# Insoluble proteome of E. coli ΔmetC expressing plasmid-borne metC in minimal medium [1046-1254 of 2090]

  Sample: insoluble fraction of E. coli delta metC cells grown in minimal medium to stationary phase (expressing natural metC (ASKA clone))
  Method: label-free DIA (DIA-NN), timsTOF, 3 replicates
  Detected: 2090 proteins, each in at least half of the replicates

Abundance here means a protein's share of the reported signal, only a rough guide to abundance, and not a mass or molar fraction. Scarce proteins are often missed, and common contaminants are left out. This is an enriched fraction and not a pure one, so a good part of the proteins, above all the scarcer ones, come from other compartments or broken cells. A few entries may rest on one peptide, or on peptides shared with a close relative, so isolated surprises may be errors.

| Gene | Abundance (ppm) | Seen in | Annotated in |
| --- | --- | --- | --- |
| yhgF | 110 | 3/3 |  |
| nadC | 110 | 3/3 |  |
| poxB | 110 | 3/3 | cell inner membrane |
| pepE | 110 | 3/3 | cytoplasm |
| amiD | 110 | 3/3 | cell outer membrane |
| ftsX | 110 | 3/3 | cell inner membrane |
| fimD | 100 | 3/3 | cell outer membrane |
| cmoA | 100 | 3/3 |  |
| fumA | 100 | 3/3 |  |
| aroE | 100 | 3/3 |  |
| iscX | 100 | 3/3 |  |
| sspB | 100 | 3/3 |  |
| pncA | 100 | 3/3 |  |
| yebV | 100 | 3/3 |  |
| ybcH | 100 | 3/3 |  |
| moaE | 100 | 3/3 |  |
| prmA | 100 | 3/3 | cytoplasm |
| prlC | 100 | 3/3 |  |
| pqiC | 100 | 3/3 | cell outer membrane |
| eptC | 100 | 3/3 | cell inner membrane |
| kdsD | 100 | 3/3 |  |
| cydD | 100 | 3/3 | cell inner membrane |
| thiC | 100 | 3/3 |  |
| clsA | 100 | 3/3 | cell inner membrane |
| proV | 100 | 3/3 | cell inner membrane |
| pepQ | 100 | 3/3 |  |
| pflA | 100 | 3/3 | cytoplasm |
| lexA | 100 | 3/3 |  |
| ttcA | 100 | 3/3 | cytoplasm |
| mraZ | 100 | 3/3 | cytoplasm and nucleoid |
| waaC | 100 | 3/3 | cell inner membrane |
| yjjX | 100 | 3/3 |  |
| mnaT | 99 | 3/3 |  |
| tktB | 99 | 3/3 |  |
| baeR | 99 | 3/3 | cytoplasm |
| purN | 99 | 3/3 |  |
| ynfD | 99 | 3/3 |  |
| pdxB | 99 | 3/3 | cytoplasm |
| yaeP | 99 | 3/3 |  |
| yihX | 98 | 3/3 |  |
| nuoL | 98 | 3/3 | cell inner membrane |
| fadL | 98 | 3/3 | cell outer membrane |
| rsgA | 98 | 3/3 | cytoplasm |
| yiiS | 98 | 3/3 |  |
| tonB | 98 | 3/3 | cell inner membrane |
| nuoH | 98 | 3/3 | cell inner membrane |
| yhhX | 97 | 3/3 |  |
| tdcF | 97 | 2/3 |  |
| yggL | 97 | 3/3 |  |
| nlpI | 97 | 3/3 | cell membrane |
| amiC | 97 | 3/3 | periplasm |
| mog | 97 | 3/3 |  |
| nlpE | 96 | 3/3 | cell outer membrane |
| gyrA | 96 | 3/3 | cytoplasm |
| argE | 96 | 3/3 | cytoplasm |
| nfsA | 96 | 3/3 |  |
| trmJ | 96 | 3/3 | cytoplasm |
| fumD | 96 | 3/3 |  |
| yheS | 95 | 3/3 |  |
| argF | 95 | 3/3 | cytoplasm |
| yiaD | 94 | 3/3 | cell inner membrane and cell outer membrane |
| yidB | 93 | 3/3 |  |
| lapB | 93 | 3/3 | cell inner membrane |
| yebE | 93 | 3/3 | cell inner membrane |
| ftsN | 93 | 3/3 | cell inner membrane |
| rnr | 93 | 3/3 | cytoplasm |
| kgtP | 93 | 3/3 | cell inner membrane |
| radA | 92 | 3/3 |  |
| dnaB | 92 | 3/3 |  |
| rbsK | 92 | 3/3 | cytoplasm |
| metAS | 91 | 3/3 | cytoplasm |
| parC | 91 | 3/3 | cell membrane |
| murF | 91 | 3/3 | cytoplasm |
| mltG | 91 | 3/3 | cell inner membrane |
| phoU | 91 | 3/3 | cytoplasm |
| nudE | 91 | 3/3 |  |
| yffB | 90 | 3/3 |  |
| wbbJ | 90 | 3/3 |  |
| sufS | 90 | 3/3 | cytoplasm |
| ratB | 90 | 3/3 |  |
| ycfH | 90 | 3/3 |  |
| nikR | 90 | 3/3 |  |
| ppnN | 90 | 3/3 |  |
| treA | 90 | 3/3 | periplasm |
| alsB | 90 | 3/3 | periplasm |
| fnr | 89 | 3/3 | cytoplasm |
| flgH | 89 | 3/3 | cell outer membrane and bacterial flagellum basal body |
| mdtE | 88 | 3/3 | cell inner membrane |
| argA | 88 | 3/3 | cytoplasm |
| ynbE | 88 | 3/3 | cell outer membrane |
| queC | 88 | 3/3 |  |
| yiiM | 88 | 3/3 |  |
| lptE | 88 | 3/3 | cell outer membrane |
| ilvN | 88 | 3/3 |  |
| qorA | 88 | 3/3 |  |
| aroL | 87 | 3/3 | cytoplasm |
| yfcE | 87 | 3/3 |  |
| proC | 87 | 3/3 | cytoplasm |
| proB | 87 | 3/3 | cytoplasm |
| fpr | 87 | 3/3 | cytoplasm |
| nemA | 87 | 3/3 |  |
| mdoH | 87 | 3/3 | cell inner membrane |
| ftsI | 87 | 3/3 | cell inner membrane |
| anmK | 87 | 3/3 |  |
| pspB | 87 | 3/3 | cell inner membrane |
| hiuH | 87 | 3/3 | periplasm |
| lipA | 86 | 3/3 | cytoplasm |
| narP | 86 | 3/3 |  |
| rsmI | 86 | 3/3 | cytoplasm |
| tyrR | 85 | 3/3 | cytoplasm |
| yecD | 85 | 3/3 |  |
| ydiH | 85 | 3/3 |  |
| mukB | 85 | 3/3 | cytoplasm and nucleoid |
| dkgB | 85 | 3/3 | cytoplasm |
| ispF | 85 | 3/3 |  |
| gpmB | 84 | 3/3 |  |
| yaiI | 84 | 3/3 |  |
| galK | 84 | 3/3 | cytoplasm |
| nagB | 84 | 3/3 |  |
| maeA | 84 | 3/3 |  |
| nirB | 83 | 3/3 |  |
| asmA | 83 | 3/3 | cell inner membrane |
| rimO | 83 | 3/3 | cytoplasm |
| mtlD | 83 | 3/3 |  |
| hflX | 83 | 3/3 | cytoplasm |
| ppsR | 83 | 3/3 |  |
| selD | 83 | 3/3 |  |
| fetA | 83 | 3/3 | cell inner membrane |
| yhdP | 83 | 3/3 | cell inner membrane |
| ygaP | 82 | 3/3 | cell inner membrane |
| dmsB | 82 | 3/3 |  |
| secE | 82 | 3/3 | cell inner membrane |
| livM | 82 | 3/3 | cell inner membrane |
| orn | 81 | 3/3 | cytoplasm |
| hsdM | 81 | 3/3 |  |
| ycgR | 81 | 3/3 | bacterial flagellum basal body |
| gadB | 80 | 3/3 | cytoplasm and membrane |
| pspC | 80 | 3/3 | cell inner membrane |
| fhuD | 80 | 3/3 | periplasm |
| qorB | 80 | 3/3 |  |
| yajI | 80 | 3/3 | cell membrane |
| moaC | 80 | 3/3 |  |
| mlc | 80 | 3/3 | cytoplasm |
| metL | 80 | 3/3 |  |
| greB | 80 | 3/3 |  |
| ruvB | 80 | 3/3 | cytoplasm |
| gstA | 80 | 3/3 | cytoplasm |
| ppx | 79 | 3/3 | cell membrane |
| ybaL | 79 | 3/3 | cell inner membrane |
| ypeA | 79 | 3/3 |  |
| yccF | 79 | 3/3 | cell inner membrane |
| ydhF | 79 | 3/3 |  |
| yejG | 78 | 3/3 |  |
| sufB | 78 | 3/3 |  |
| allE | 78 | 3/3 | cytoplasm |
| aroH | 78 | 3/3 |  |
| rnt | 77 | 3/3 |  |
| yajO | 77 | 3/3 |  |
| hslJ | 77 | 3/3 |  |
| yejM | 77 | 3/3 | cell inner membrane |
| yidA | 77 | 3/3 |  |
| glgC | 77 | 3/3 |  |
| gcd | 77 | 3/3 | cell inner membrane |
| nadA | 76 | 3/3 | cytoplasm |
| appA | 76 | 3/3 | periplasm |
| qseC | 76 | 3/3 | cell inner membrane |
| mltC | 75 | 3/3 | cell outer membrane |
| rph | 75 | 3/3 |  |
| hemB | 75 | 3/3 |  |
| mscK | 75 | 3/3 | cell inner membrane |
| tcyL | 75 | 3/3 | cell inner membrane |
| srmB | 75 | 3/3 | cytoplasm |
| msyB | 75 | 3/3 |  |
| ubiH | 75 | 3/3 | cytoplasm |
| coaD | 75 | 3/3 | cytoplasm |
| ybjI | 75 | 3/3 |  |
| selB | 74 | 3/3 | cytoplasm |
| pckA | 74 | 3/3 | cytoplasm |
| lysA | 74 | 3/3 |  |
| dhaK | 74 | 3/3 |  |
| ybeL | 74 | 3/3 |  |
| ynjD | 74 | 3/3 |  |
| aas | 73 | 3/3 | cell inner membrane |
| rhlE | 73 | 3/3 | cytoplasm |
| hscA | 73 | 3/3 |  |
| uxuA | 73 | 3/3 |  |
| bcsG | 73 | 3/3 | cell inner membrane |
| pcm | 73 | 3/3 | cytoplasm |
| gutQ | 73 | 3/3 |  |
| wzzE | 72 | 3/3 | cell inner membrane |
| rpoD | 72 | 3/3 | cytoplasm |
| yfbR | 72 | 3/3 | cytoplasm |
| yqgF | 72 | 3/3 | cytoplasm |
| hemE | 72 | 3/3 | cytoplasm |
| yccX | 72 | 3/3 |  |
| ispB | 72 | 3/3 |  |
| rluD | 72 | 3/3 | cytoplasm |
| hscB | 72 | 3/3 |  |
| pqqU | 72 | 3/3 | cell outer membrane |
| yaiL | 71 | 3/3 |  |
| kch | 71 | 3/3 | cell inner membrane |
| yhhM | 71 | 3/3 |  |
| uxuB | 71 | 3/3 |  |
| thiQ | 71 | 3/3 | cell inner membrane |
| ugpB | 71 | 3/3 | periplasm |
| yraR | 70 | 3/3 |  |
| tusA | 70 | 3/3 | cytoplasm |
| uraA | 70 | 3/3 | cell inner membrane |
| minC | 70 | 3/3 |  |